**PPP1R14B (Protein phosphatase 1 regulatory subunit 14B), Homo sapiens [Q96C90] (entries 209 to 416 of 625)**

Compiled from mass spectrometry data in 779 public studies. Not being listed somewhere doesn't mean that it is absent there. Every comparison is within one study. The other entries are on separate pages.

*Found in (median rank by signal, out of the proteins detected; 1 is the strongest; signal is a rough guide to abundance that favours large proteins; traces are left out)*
MV4-11 cells [no. 1800 of 5200 (4 studies, 1500 to 2700)]
ACHN cells [no. 1500 of 3400 (1 study)]
HT-29 cells [no. 2300 of 8300 (4 studies, 1900 to 2800)]
jejunal enterocytes [no. 2000 of 6200 (1 study)]
HCT116 cells [no. 1900 of 5300 (25 studies, middle half 1500 to 3100)]
TT cells [no. 2300 of 8100 (1 study)]
NCI-H1650 cells [no. 1500 of 3300 (1 study)]
U-87 MG cells [no. 2200 of 7400 (3 studies, 980 to 2700)]
glioblastoma primary cells [no. 1500 of 3200 (1 study)]
Huh7 cells (Homo sapiens with Dengue virus) [no. 1100 of 1800 (1 study)]
Caki-2 cells [no. 1500 of 3300 (1 study)]
BEAS-2B cells [no. 1900 of 5100 (2 studies, 560 to 3200)]
JSQ-3 cells [no. 1500 of 3300 (1 study)]
GAMG cells [no. 2200 of 7400 (1 study)]
neurons [no. 2000 of 5800 (1 study)]
keratinocytes [no. 1700 of 4200 (5 studies, 840 to 2700)]
neural progenitor cells [no. 1600 of 4000 (4 studies, 990 to 2500)]
H4 cells [no. 1900 of 5100 (1 study)]
ovarian tumor [no. 2300 of 7300 (3 studies, 890 to 4300)]
ABC-1 cells [no. 1500 of 3300 (1 study)]
786-O cells [no. 1200 of 2200 (1 study)]
choroid plexus organoids [no. 2100 of 6300 (1 study)]
luminal progenitor cells [no. 2000 of 5800 (1 study)]
RERF-LC-KJ cells [no. 1500 of 3300 (1 study)]
intestinal epithelial cell monolayers [no. 2000 of 5500 (1 study)]
LX-2 cells [no. 2300 of 7300 (2 studies, 1700 to 2900)]
thymus [no. 1500 of 3100 (1 study)]
OCI-AML2 cells [no. 2000 of 5200 (2 studies, 1500 to 2400)]
A549 cells (Homo sapiens with Influenza A virus) [no. 2000 of 5600 (3 studies, 1500 to 5200)]
hepatocyte-like cells [no. 1600 of 3300 (1 study)]
SaOS-2 cells [no. 2000 of 5400 (2 studies, 810 to 3200)]
U1 cells (Homo sapiens with Human immunodeficiency virus 1) [no. 2200 of 6400 (1 study)]
SKOV3-IP1 cells [no. 2200 of 6300 (1 study)]
lung tumor [no. 2100 of 5700 (2 studies, 1900 to 2200)]
peripheral blood leukocytes [no. 1700 of 4100 (1 study)]
pancreas [no. 2000 of 5400 (2 studies, 650 to 3400)]
iPS cells [no. 1700 of 3800 (4 studies, 1600 to 1800)]
A549-ACE2 cells [no. 2000 of 5400 (2 studies, 1100 to 2900)]
ECRF24 cells [no. 1600 of 3300 (1 study)]
low-grade serous ovarian carcinoma cell lines [no. 2000 of 5500 (1 study)]
H226 cells [no. 1500 of 3100 (1 study)]
ME-1 cells [no. 2100 of 5800 (1 study)]
Huh7 cells [no. 2400 of 7600 (7 studies, 630 to 5300)]
brainstem organoids [no. 1500 of 3000 (1 study)]
LNCaP cells [no. 1900 of 4700 (6 studies, 660 to 3900)]
dermal fibroblasts [no. 2100 of 5700 (8 studies, middle half 1400 to 3000)]
H1792 cells [no. 1500 of 2900 (1 study)]
SW48 cells [no. 1600 of 3400 (1 study)]
patient-derived glioblastoma cells [no. 1800 of 4100 (1 study)]
HepG2 cells [no. 2300 of 6700 (15 studies, middle half 1900 to 3900)]
A549 cells [no. 2200 of 6200 (17 studies, middle half 1700 to 3900)]
skeletal muscle myotubes [no. 1600 of 3400 (2 studies, 1600 to 1700)]
MDA-MB-231 cells [no. 1900 of 4800 (28 studies, middle half 1100 to 2600)]
H460 cells [no. 1500 of 3000 (1 study)]
A549-hACE2 cells (Homo sapiens with Severe acute respiratory syndrome coronavirus 2) [no. 2300 of 6700 (1 study)]
Huh-7 Lunet cells [no. 1500 of 2700 (1 study)]
lentoid bodies [no. 2700 of 8700 (1 study)]
A549-ACE2 cells (Homo sapiens with Severe acute respiratory syndrome coronavirus 2) [no. 2100 of 5400 (2 studies, 1200 to 3000)]
HPAF-II cells [no. 1500 of 2700 (1 study)]
LS180 cells [no. 3000 of 11000 (1 study)]
hTERT RPE-1 cells [no. 2400 of 7100 (3 studies, 640 to 3600)]
MOLT-16 cells [no. 1700 of 3400 (1 study)]
olfactory neuroepithelial cells [no. 1600 of 2900 (1 study)]
PSN1 cells [no. 2700 of 8900 (1 study)]
cardiac fibroblasts [no. 1800 of 3900 (1 study)]
VCaP cells [no. 2300 of 6300 (2 studies, 2100 to 2500)]
NCI-H23 cells [no. 2300 of 6100 (2 studies, 1200 to 3400)]
PLB-985 cells [no. 2300 of 5900 (1 study)]
A549-hACE2 cells [no. 2400 of 6700 (1 study)]
Patu-T cells [no. 1600 of 2800 (1 study)]
SW1463 cells [no. 2700 of 8600 (1 study)]
exocrine pancreas [no. 2400 of 6700 (1 study)]
urinary bladder [no. 2000 of 4600 (1 study)]
SW480 cells [no. 2600 of 7900 (5 studies, 1900 to 4400)]
CCRF-CEM cells [no. 1800 of 3600 (1 study)]
pancreatic islets [no. 2200 of 5200 (2 studies, 1700 to 2600)]
colorectal adenoma [no. 2400 of 6300 (2 studies, 2000 to 2800)]
BJ fibroblasts [no. 1500 of 2500 (1 study)]
Ewing sarcoma xenograft tumors (Homo sapiens with Mus musculus) [no. 2300 of 5600 (1 study)]
HMy2.C1R cells [no. 2700 of 7700 (1 study)]
iPSC-derived neurons [no. 2500 of 6600 (3 studies, 1100 to 4400)]
MM6 cells [no. 2300 of 5900 (1 study)]
MEG-01 cells [no. 2600 of 7300 (2 studies, 1600 to 3600)]
143B cells [no. 2100 of 4500 (1 study)]
THP-1 cells [no. 2100 of 4600 (12 studies, middle half 1600 to 3700)]
adipocytes [no. 1700 of 3000 (1 study)]
embryonic stem cells [no. 2600 of 7200 (3 studies, 1800 to 6500)]
bone marrow stromal stem cells [no. 1900 of 3700 (1 study)]
A431 cells [no. 2400 of 6200 (4 studies, 810 to 4000)]
heart [no. 2000 of 4400 (1 study)]
circulating osteoprogenitor cells [no. 1700 of 2900 (1 study)]
JeKo-1 cells [no. 2300 of 5500 (1 study)]
gingival fibroblasts (Homo sapiens with Human alphaherpesvirus 1) [no. 2200 of 5200 (1 study)]
SeAx cells [no. 1800 of 3500 (1 study)]
SET-2 cells [no. 2400 of 5900 (1 study)]
Tig120 fibroblasts [no. 1800 of 3500 (1 study)]
naive pluripotent stem cells [no. 2100 of 4300 (1 study)]
granulosa cells [no. 2000 of 4000 (2 studies, 1700 to 2300)]
teratoma [no. 1800 of 3400 (1 study)]
DU145 cells [no. 2500 of 6200 (2 studies)]
iPSC-derived podocytes [no. 1800 of 3400 (1 study)]
Panc 10.05 cells [no. 2300 of 5500 (1 study)]
interventricular septum [no. 2300 of 5400 (1 study)]
EOL-1 cells [no. 2400 of 5900 (1 study)]
Kasumi-1 cells [no. 2100 of 4500 (3 studies, 1300 to 2700)]
DKFZ-BT66 cells [no. 2400 of 5700 (1 study)]
trophoblast stem cells [no. 2100 of 4400 (1 study)]
skeletal muscle [no. 1600 of 2400 (2 studies, 1500 to 1700)]
HK-2 cells (Homo sapiens with Severe acute respiratory syndrome coronavirus 2) [no. 2100 of 4300 (1 study)]
NLF cells [no. 1900 of 3600 (1 study)]
Calu-3 cells (Homo sapiens with Severe acute respiratory syndrome coronavirus 2) [no. 2800 of 7400 (3 studies, 1800 to 4200)]
tumor pericytes [no. 2400 of 5600 (1 study)]
T cells [no. 1800 of 3000 (3 studies, 1100 to 2000)]
left ventricle [no. 2400 of 5600 (4 studies, 2100 to 3800)]
BLM cells [no. 2900 of 7700 (1 study)]
RS4;11 cells [no. 2500 of 5800 (1 study)]
Mono-Mac-6 cells [no. 2500 of 6000 (1 study)]
bladder cancer cell lines [no. 2300 of 4900 (1 study)]
SEM cells [no. 3000 of 8100 (1 study)]
medulloblastoma tumor [no. 3000 of 8300 (1 study)]
colon goblet cells [no. 2700 of 6800 (1 study)]
AC16 cells [no. 2700 of 6500 (2 studies, 1900 to 3400)]
1321N1 cells [no. 3400 of 11000 (1 study)]
pluripotent stem cells [no. 2500 of 5600 (1 study)]
CD34+ bone marrow cells [no. 2100 of 4100 (1 study)]
NB4 cells [no. 2600 of 6000 (1 study)]
low-density neutrophils [no. 1900 of 3200 (1 study)]
glioblastoma tumor [no. 1900 of 3100 (1 study)]
monocytes [no. 2000 of 3400 (2 studies)]
Capan-2 cells [no. 2000 of 3700 (2 studies, 1200 to 2900)]
hESC-derived organoids [no. 2800 of 7200 (1 study)]
skin [no. 2100 of 3700 (3 studies, 1700 to 2600)]
CD34+ hematopoietic stem/progenitor cells [no. 2800 of 7000 (1 study)]
LS174T cells [no. 2300 of 4700 (2 studies, 1900 to 2800)]
coronary artery smooth muscle cells [no. 2000 of 3600 (2 studies, 1800 to 2300)]
stem cell-derived islets [no. 2300 of 4700 (1 study)]
LM3 cells [no. 2500 of 5300 (1 study)]
colon mucosa [no. 1900 of 3000 (1 study)]
COR-L24 cells [no. 3200 of 8500 (1 study)]
midbrain organoids [no. 1700 of 2500 (1 study)]
H4 neuroglioma cells [no. 2000 of 3500 (1 study)]
SKM-1 cells [no. 2700 of 6000 (1 study)]
pancreatic stellate cells [no. 1800 of 2800 (2 studies, 820 to 2800)]
cortical organoids [no. 2600 of 5400 (2 studies, 2500 to 2600)]
SCC61 cells [no. 2000 of 3300 (1 study)]
SCC-25 cells [no. 2000 of 3300 (1 study)]
iPSC-derived cardiomyocytes [no. 2800 of 6400 (4 studies, 1100 to 3700)]
A673 cells [no. 2700 of 5900 (2 studies, 2000 to 3400)]
memory T cells [no. 2600 of 5500 (1 study)]
lung adenocarcinoma cells [no. 3000 of 7100 (2 studies, 1500 to 4500)]
monocyte-derived macrophages [no. 2700 of 5800 (5 studies, 1300 to 4700)]
SIG-M5 cells [no. 2700 of 5800 (1 study)]
lung microvascular endothelial cells [no. 2400 of 4600 (1 study)]
subcutaneous adipose tissue [no. 2500 of 4800 (2 studies, 2000 to 3000)]
gastric cancer cell lines [no. 3100 of 7500 (1 study)]
OCI-AML5 cells [no. 2800 of 5900 (1 study)]
stratum corneum [no. 2200 of 3500 (1 study)]
MDA-MB-468 cells [no. 2700 of 5600 (5 studies, 1800 to 4400)]
meibomian gland carcinoma cells [no. 2200 of 3800 (1 study)]
2102Ep cells [no. 2100 of 3200 (1 study)]
UT-7 cells [no. 2800 of 5900 (1 study)]
pelvis bone marrow [no. 2700 of 5500 (1 study)]
U937 cells [no. 2800 of 5800 (5 studies, 2100 to 4400)]
HEL92.1.7 cells [no. 2800 of 5800 (1 study)]
iPSC-derived macrophages [no. 3600 of 9100 (1 study)]
OE19 cells [no. 2100 of 3200 (1 study)]
CD4+ CAR-T cells [no. 2700 of 5100 (1 study)]
KG-1 cells [no. 2900 of 6000 (1 study)]
KMS-34 cells [no. 2600 of 4700 (1 study)]
trophectoderm-like cells [no. 3500 of 8600 (1 study)]
OE33 cells [no. 2800 of 5500 (1 study)]
blood neutrophils [no. 2400 of 4000 (3 studies, 2200 to 3400)]
SK-N-BE(2) cells [no. 2800 of 5600 (1 study)]
IMR-32 cells [no. 2100 of 3200 (1 study)]
differentiated neural progenitor cells [no. 2900 of 5900 (1 study)]
AC16 cells (Homo sapiens with Severe acute respiratory syndrome coronavirus 2) [no. 2500 of 4400 (1 study)]
HT-1080 cells [no. 3100 of 6600 (4 studies, 840 to 5700)]
SK-N-SH cells (Homo sapiens with Severe acute respiratory syndrome coronavirus 2) [no. 2600 of 4600 (1 study)]
Calu-3 cells [no. 3300 of 7400 (2 studies, 1700 to 4900)]
high-grade glioma [no. 2600 of 4600 (1 study)]
PL-21 cells [no. 2900 of 5700 (1 study)]
SD-1 cells [no. 2900 of 5700 (1 study)]
T-REx-293 cells [no. 3300 of 7100 (2 studies, 2400 to 4200)]
GP2d cells [no. 3100 of 6200 (1 study)]
MDA-MB-231-LM2 cells [no. 2900 of 5600 (1 study)]
THP-1 cells (Homo sapiens with Semliki Forest virus) [no. 2700 of 4900 (1 study)]
Caco-2 cells (Homo sapiens with Severe acute respiratory syndrome coronavirus 2) [no. 2700 of 4900 (3 studies, 1900 to 4300)]
A549 cells (Homo sapiens with Human adenovirus C serotype 5) [no. 2900 of 5600 (1 study)]
paraganglioma [no. 2300 of 3500 (1 study)]
HPNE cells [no. 2800 of 4900 (1 study)]
T47D cells [no. 3000 of 5600 (5 studies, 1800 to 4600)]
MOLT-4 cells [no. 3000 of 5600 (2 studies, 2400 to 3600)]
left atrium [no. 2900 of 5300 (1 study)]
SU.86.86 cells [no. 3600 of 7900 (1 study)]
pancreatic duct-like organoids [no. 2600 of 4200 (1 study)]
EA.hy926 cells [no. 3600 of 7900 (2 studies, 1800 to 5400)]
cultured breast cell line [no. 3400 of 6900 (1 study)]
AGS cells [no. 2900 of 5300 (3 studies, 1700 to 3600)]
AML blasts [no. 2900 of 5000 (1 study)]
Expi293F cells [no. 2400 of 3400 (1 study)]
diffuse intrinsic pontine glioma cells [no. 2500 of 3800 (1 study)]
peripheral blood leukemia cells [no. 3100 of 5600 (3 studies, 2700 to 3400)]
prostate cancer organoids [no. 3500 of 7100 (1 study)]
aortic valve [no. 2600 of 3800 (1 study)]
SK-N-BE(2) cells (Homo sapiens with Human alphaherpesvirus 3) [no. 3100 of 5600 (1 study)]
WaGa cells (Homo sapiens with Merkel cell polyomavirus) [no. 2700 of 4200 (1 study)]
right atrium [no. 3100 of 5300 (1 study)]
PeTa cells [no. 2600 of 3700 (1 study)]